Proteome of Escherichia coli strain Ec223 biofilms without biocide (1 to 362 of 2539)

E. coli strain Ec223 was grown as a 72 h biofilm in tenfold-diluted tryptic soy broth, then held 24 h at 20 °C in fresh medium with no biocide before the cells were scraped, washed and lysed whole. It serves as the untreated parental reference in work on biofilm adaptation to TMN, a cationic amine disinfectant.

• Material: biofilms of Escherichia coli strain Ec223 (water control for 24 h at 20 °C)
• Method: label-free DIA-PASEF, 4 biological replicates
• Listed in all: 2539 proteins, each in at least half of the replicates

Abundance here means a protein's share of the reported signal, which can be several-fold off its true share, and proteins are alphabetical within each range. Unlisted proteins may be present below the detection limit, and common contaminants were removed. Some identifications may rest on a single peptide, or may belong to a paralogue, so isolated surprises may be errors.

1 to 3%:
Gene	Name
hupA	DNA-binding protein HU-alpha
osmY	Osmotically-inducible protein Y
rpsP	Small ribosomal subunit protein bS16

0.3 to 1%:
Gene	Name
aceE	Pyruvate dehydrogenase E1 component
adhE	Bifunctional aldehyde-alcohol dehydrogenase AdhE
adk	Adenylate kinase
aspA	Aspartate ammonia-lyase
atpA	ATP synthase subunit alpha
atpD	ATP synthase subunit beta
cspA	Cold shock protein CspA
cspC	Cold shock-like protein CspC
cspE	Cold shock-like protein CspE
eno	Enolase
fbaA	Fructose-bisphosphate aldolase class 2
fliC	Flagellin
frr	Ribosome-recycling factor
fusA	Elongation factor G
gadA	Glutamate decarboxylase alpha
gadC	Glutamate/gamma-aminobutyrate antiporter
galU	UTP--glucose-1-phosphate uridylyltransferase
gapA	Glyceraldehyde-3-phosphate dehydrogenase A
gpmA	2,3-bisphosphoglycerate-dependent phosphoglycerate mutase
groEL	Chaperonin GroEL
hns	DNA-binding protein H-NS
ihfB	Integration host factor subunit beta
kbp	Potassium binding protein Kbp
mdh	Malate dehydrogenase
mglB	D-galactose/methyl-galactoside binding periplasmic protein MglB
ndk	Nucleoside diphosphate kinase
ompA	Outer membrane protein A
ompX	Outer membrane protein X
pflB	Formate acetyltransferase 1
pgk	Phosphoglycerate kinase
pnp	Polyribonucleotide nucleotidyltransferase
pykF	Pyruvate kinase I
rplA	Large ribosomal subunit protein uL1
rplB	Large ribosomal subunit protein uL2
rplC	Large ribosomal subunit protein uL3
rplE	Large ribosomal subunit protein uL5
rplF	Large ribosomal subunit protein uL6
rplI	Large ribosomal subunit protein bL9
rplJ	Large ribosomal subunit protein uL10
rplL	Large ribosomal subunit protein bL12
rplM	Large ribosomal subunit protein uL13
rplQ	Large ribosomal subunit protein bL17
rplS	Large ribosomal subunit protein bL19
rplU	Large ribosomal subunit protein bL21
rplX	Large ribosomal subunit protein uL24
rplY	Large ribosomal subunit protein bL25
rpmB	Large ribosomal subunit protein bL28
rpmD	Large ribosomal subunit protein uL30
rpmF	Large ribosomal subunit protein bL32
rpoB	DNA-directed RNA polymerase subunit beta
rpsA	Small ribosomal subunit protein bS1
rpsB	Small ribosomal subunit protein uS2
rpsC	Small ribosomal subunit protein uS3
rpsD	Small ribosomal subunit protein uS4
rpsE	Small ribosomal subunit protein uS5
rpsF	Small ribosomal subunit protein bS6
rpsG	Small ribosomal subunit protein uS7
rpsI	Small ribosomal subunit protein uS9
rpsJ	Small ribosomal subunit protein uS10
rpsK	Small ribosomal subunit protein uS11
rpsM	Small ribosomal subunit protein uS13
rpsR	Small ribosomal subunit protein bS18
rpsT	Small ribosomal subunit protein bS20
rpsU	Small ribosomal subunit protein bS21
skp	Chaperone protein Skp
sra	Stationary-phase-induced ribosome-associated protein
tig	Trigger factor
tufA/tufB	Elongation factor Tu 1
wrbA	NAD(P)H dehydrogenase (quinone)
yahO	Uncharacterized protein YahO
ycaC	Probable hydrolase YcaC
yjbJ	UPF0337 protein YjbJ

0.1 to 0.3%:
Gene name	Protein name
accB	Biotin carboxyl carrier protein of acetyl-CoA carboxylase
accC	Biotin carboxylase
aceA	Isocitrate lyase
aceF	Dihydrolipoyllysine-residue acetyltransferase component of pyruvate dehydrogenase complex
ackA	Acetate kinase
acpP	Acyl carrier protein
acs	Acetyl-coenzyme A synthetase
adhP	Alcohol dehydrogenase, propanol-preferring
ahpC	Alkyl hydroperoxide reductase C
aldB	Aldehyde dehydrogenase B
arcA	Aerobic respiration control protein ArcA
argT	Lysine/arginine/ornithine-binding periplasmic protein
asnS	Asparagine--tRNA ligase
aspC	Aspartate aminotransferase
astC	Succinylornithine transaminase
atpG	ATP synthase gamma chain
bipA	Large ribosomal subunit assembly factor BipA
carA	Carbamoyl phosphate synthase small chain
carB	Carbamoyl phosphate synthase large chain
chrR	Quinone reductase
clpB	Chaperone protein ClpB
crl	Sigma factor-binding protein Crl
crp	DNA-binding transcriptional dual regulator CRP
crr	PTS system glucose-specific EIIA component
csgG	Curli production assembly/transport component CsgG
cspB	Cold shock-like protein CspB
cspG	Cold shock-like protein CspG
cydA	Cytochrome bd-I ubiquinol oxidase subunit 1
cysK	Cysteine synthase A
deaD	ATP-dependent RNA helicase DeaD
degQ	Periplasmic pH-dependent serine endoprotease DegQ
deoB	Phosphopentomutase
deoC	Deoxyribose-phosphate aldolase
deoD	Purine nucleoside phosphorylase DeoD-type
dkgA	Methylglyoxal reductase DkgA
dnaK	Chaperone protein DnaK
dppA	Dipeptide-binding protein
dps	DNA protection during starvation protein
ecnB	Entericidin B
efp	Elongation factor P
elaB	Protein ElaB
fabB	3-oxoacyl-[acyl-carrier-protein] synthase 1
fabF	3-oxoacyl-[acyl-carrier-protein] synthase 2
fabI	Enoyl-[acyl-carrier-protein] reductase [NADH] FabI
fklB	FKBP-type 22 kDa peptidyl-prolyl cis-trans isomerase
fkpA	FKBP-type peptidyl-prolyl cis-trans isomerase FkpA
frdB	Fumarate reductase iron-sulfur subunit
fruB	Multiphosphoryl transfer protein
fruK	1-phosphofructokinase
ftsH	ATP-dependent zinc metalloprotease FtsH
ftsZ	Cell division protein FtsZ
fur	Ferric uptake regulation protein
gabT	4-aminobutyrate aminotransferase GabT
galF	UTP--glucose-1-phosphate uridylyltransferase
glnB	Nitrogen regulatory protein P-II 1
gltA	Citrate synthase
gltI	Glutamate/aspartate import solute-binding protein
glyA	Serine hydroxymethyltransferase
gmhA	Phosphoheptose isomerase
gnd	6-phosphogluconate dehydrogenase, decarboxylating
gpt	Xanthine-guanine phosphoribosyltransferase
groES	Co-chaperonin GroES
grxB	Glutaredoxin 2
grxC	Glutaredoxin 3
guaB	Inosine-5'-monophosphate dehydrogenase
hflC	Modulator of FtsH protease HflC
hfq	RNA-binding protein Hfq
hldD	ADP-L-glycero-D-manno-heptose-6-epimerase
hslU	ATP-dependent protease ATPase subunit HslU
htpG	Chaperone protein HtpG
icd	Isocitrate dehydrogenase [NADP]
ihfA	Integration host factor subunit alpha
infB	Translation initiation factor IF-2
infC	Translation initiation factor IF-3
katE	Catalase HPII
kdsA	2-dehydro-3-deoxyphosphooctonate aldolase
lon	Lon protease
lpdA	Dihydrolipoyl dehydrogenase
lpp	Major outer membrane lipoprotein Lpp
lptA	Lipopolysaccharide export system protein LptA
lrp	Leucine-responsive regulatory protein
luxS	S-ribosylhomocysteine lyase
lysS	Lysine--tRNA ligase
manX	PTS system mannose-specific EIIAB component
maoP	Macrodomain Ori protein
melA	Alpha-galactosidase
metK	S-adenosylmethionine synthase
minD	Septum site-determining protein MinD
mreB	Cell shape-determining protein MreB
msrA	Peptide methionine sulfoxide reductase MsrA
narY	Respiratory nitrate reductase 2 beta chain
narZ	Respiratory nitrate reductase 2 alpha chain
nfuA	Fe/S biogenesis protein NfuA
nusG	Transcription termination/antitermination protein NusG
ompC	Outer membrane porin C
ompF	Outer membrane porin F
oppA	Periplasmic oligopeptide-binding protein OppA
osmC	Peroxiredoxin OsmC
patD	Gamma-aminobutyraldehyde dehydrogenase
pckA	Phosphoenolpyruvate carboxykinase (ATP)
pepD	Cytosol non-specific dipeptidase
pfkA	ATP-dependent 6-phosphofructokinase isozyme 1
ppa	Inorganic pyrophosphatase
ppiB	Peptidyl-prolyl cis-trans isomerase B
prlC	Oligopeptidase A
proS	Proline--tRNA ligase
prs	Ribose-phosphate pyrophosphokinase
pta	Phosphate acetyltransferase
ptsI	Phosphoenolpyruvate-protein phosphotransferase
purA	Adenylosuccinate synthetase
purC	Phosphoribosylaminoimidazole-succinocarboxamide synthase
purD	Phosphoribosylamine--glycine ligase
purH	Bifunctional purine biosynthesis protein PurH
pykA	Pyruvate kinase II
pyrB	Aspartate carbamoyltransferase catalytic subunit
qorA	Quinone oxidoreductase 1
rbsB	Ribose import binding protein RbsB
rho	Transcription termination factor Rho
ridA	2-iminobutanoate/2-iminopropanoate deaminase
rmf	Ribosome modulation factor
rplD	Large ribosomal subunit protein uL4
rplK	Large ribosomal subunit protein uL11
rplO	Large ribosomal subunit protein uL15
rplV	Large ribosomal subunit protein uL22
rpoA	DNA-directed RNA polymerase subunit alpha
rpoC	DNA-directed RNA polymerase subunit beta'
rpsH	Small ribosomal subunit protein uS8
rpsN	Small ribosomal subunit protein uS14
rpsS	Small ribosomal subunit protein uS19
rraA	Regulator of ribonuclease activity A
rraB	Regulator of ribonuclease activity B
sdhA	Succinate dehydrogenase flavoprotein subunit
ssb	Single-stranded DNA-binding protein
sspA	Stringent starvation protein A
sucB	Dihydrolipoyllysine-residue succinyltransferase component of 2-oxoglutarate dehydrogenase complex
sucC	Succinate--CoA ligase [ADP-forming] subunit beta
sucD	Succinate--CoA ligase [ADP-forming] subunit alpha
talA	Transaldolase A
talB	Transaldolase B
tdh	L-threonine 3-dehydrogenase
thrS	Threonine--tRNA ligase
tnaA	Tryptophanase
tolB	Tol-Pal system protein TolB
tpiA	Triosephosphate isomerase
tpx	Thiol peroxidase
trxA	Thioredoxin 1
tsf	Elongation factor Ts
udp	Uridine phosphorylase
upp	Uracil phosphoribosyltransferase
uspF	Universal stress protein F
uspG	Universal stress protein UP12
yaeH	UPF0325 protein YaeH
yajC	Sec translocon accessory complex subunit YajC
yajQ	Nucleotide-binding protein YajQ
ybgS	Uncharacterized protein YbgS
yccJ	Uncharacterized protein YccJ
yccU	Uncharacterized protein YccU
ychF	Ribosome-binding ATPase YchF
yciF	Protein YciF
ydcL	Uncharacterized lipoprotein YdcL
ydgJ	Uncharacterized oxidoreductase YdgJ
yeaG	Serine/threonine kinase YeaG
yebF	Protein YebF
yfcZ	UPF0381 protein YfcZ
yfiF	Uncharacterized tRNA/rRNA methyltransferase YfiF
ygaM	Uncharacterized protein YgaM
ygiW	Protein YgiW
yhbO	Protein/nucleic acid deglycase 2
yhbY	RNA-binding protein YhbY
yiaF	Uncharacterized protein YiaF
yibF	Uncharacterized GST-like protein YibF
yihI	Der GTPase-activating protein YihI
yjdN	Protein YjdN
yqjD	Uncharacterized protein YqjD

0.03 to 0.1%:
Gene name	Description
acnB	Aconitate hydratase B
acrA	Multidrug efflux pump subunit AcrA
actP	Cation/acetate symporter ActP
agp	Glucose-1-phosphatase
alaS	Alanine--tRNA ligase
amyA	Cytoplasmic alpha-amylase
aroK	Shikimate kinase 1
astD	N-succinylglutamate 5-semialdehyde dehydrogenase
atpF	ATP synthase subunit b
bamB	Outer membrane protein assembly factor BamB
bamC	Outer membrane protein assembly factor BamC
bcp	Peroxiredoxin Bcp
bfr	Bacterioferritin
blc	Outer membrane lipoprotein Blc
clpX	ATP-dependent Clp protease ATP-binding subunit ClpX
csgD	CsgBAC operon transcriptional regulatory protein
cydB	Cytochrome bd-I ubiquinol oxidase subunit 2
cyoA	Cytochrome bo(3) ubiquinol oxidase subunit 2
dacC	D-alanyl-D-alanine carboxypeptidase DacC
dapA	4-hydroxy-tetrahydrodipicolinate synthase
dcrB	Inner membrane lipoprotein DcrB
degP	Periplasmic serine endoprotease DegP
deoA	Thymidine phosphorylase
der	GTPase Der
dsbA	Thiol:disulfide interchange protein DsbA
eda	KHG/KDPG aldolase
ettA	Energy-dependent translational throttle protein EttA
fabH	Beta-ketoacyl-[acyl-carrier-protein] synthase III
fadL	Long-chain fatty acid transport protein
fbaB	Fructose-bisphosphate aldolase class 1
fldA	Flavodoxin 1
fruA	PTS system fructose-specific EIIB'BC component
glmS	Glutamine--fructose-6-phosphate aminotransferase [isomerizing]
glnA	Glutamine synthetase
gpmI	2,3-bisphosphoglycerate-independent phosphoglycerate mutase
gstB	Glutathione S-transferase GstB
guaA	GMP synthase [glutamine-hydrolyzing]
hchA	Protein/nucleic acid deglycase 1
kbl	2-amino-3-ketobutyrate coenzyme A ligase
lepB	Signal peptidase I
lpxA	Acyl-[acyl-carrier-protein]--UDP-N-acetylglucosamine O-acyltransferase
manZ	PTS system mannose-specific EIID component
mlaC	Intermembrane phospholipid transport system binding protein MlaC
mtlA	PTS system mannitol-specific EIICBA component
nmpC	Putative outer membrane porin protein NmpC
nuoG	NADH-quinone oxidoreductase subunit G
nusA	Transcription termination/antitermination protein NusA
nusB	Transcription antitermination protein NusB
ompR	DNA-binding dual transcriptional regulator OmpR
osmE	Osmotically-inducible putative lipoprotein OsmE
pepB	Peptidase B
pepQ	Xaa-Pro dipeptidase
pgi	Glucose-6-phosphate isomerase
pgl	6-phosphogluconolactonase
ppnP	Pyrimidine/purine nucleoside phosphorylase
ppsA	Phosphoenolpyruvate synthase
prmB	Ribosomal protein uL3 glutamine methyltransferase
ptsG	PTS system glucose-specific EIICB component
purB	Adenylosuccinate lyase
purF	Amidophosphoribosyltransferase
purL	Phosphoribosylformylglycinamidine synthase
purM	Phosphoribosylformylglycinamidine cyclo-ligase
purT	Formate-dependent phosphoribosylglycinamide formyltransferase
pyrD	Dihydroorotate dehydrogenase (quinone)
pyrG	CTP synthase
rbfA	30S ribosome-binding factor
rcsB	Transcriptional regulatory protein RcsB
rcsF	Outer membrane lipoprotein RcsF
recA	Protein RecA
rne	Ribonuclease E
rpiA	Ribose-5-phosphate isomerase A
rplN	Large ribosomal subunit protein uL14
rplP	Large ribosomal subunit protein uL16
rplR	Large ribosomal subunit protein uL18
rpmA	Large ribosomal subunit protein bL27
rpmE	Large ribosomal subunit protein bL31
rpmG	Large ribosomal subunit protein bL33
rpoD	RNA polymerase sigma factor RpoD
rpsL	Small ribosomal subunit protein uS12
rpsO	Small ribosomal subunit protein uS15
sdhB	Succinate dehydrogenase iron-sulfur subunit
serA	D-3-phosphoglycerate dehydrogenase
serS	Serine--tRNA ligase
slp	Outer membrane protein Slp
sodA	Superoxide dismutase [Mn]
sodB	Superoxide dismutase [Fe]
spy	Periplasmic chaperone Spy
srmB	ATP-dependent RNA helicase SrmB
sucA	2-oxoglutarate dehydrogenase E1 component
suhB	Nus factor SuhB
surA	Chaperone SurA
tktA	Transketolase 1
tktB	Transketolase 2
trpS	Tryptophan--tRNA ligase
uspE	Universal stress protein E
uxaC	Uronate isomerase
yahK	Aldehyde reductase YahK
yajO	1-deoxyxylulose-5-phosphate synthase YajO
ybaA	Uncharacterized protein YbaA
ybjP	Uncharacterized lipoprotein YbjP
yciE	Protein YciE
yciI	Protein YciI
yciO	Uncharacterized protein YciO
ydcS	Bifunctional polyhydroxybutyrate synthase / ABC transporter periplasmic binding protein
ydgH	Protein YdgH
ydhF	Oxidoreductase YdhF
yegP	UPF0339 protein YegP
yggE	Uncharacterized protein YggE
yjbR	Uncharacterized protein YjbR
ynhG	Probable L,D-transpeptidase YnhG
yniA	Probable ketoamine kinase YniA
yrdA	Protein YrdA
ytfQ	Galactofuranose-binding protein YtfQ

Ribosomal subunits, elongation factors and glycolytic enzymes make up much of the top, alongside the stress protein OsmY and the nucleoid protein HU-alpha. Flagellin (fliC) ranks among the abundant proteins, so this strain makes flagella under these biofilm conditions. The acid-resistance proteins GadA and GadC are also prominent.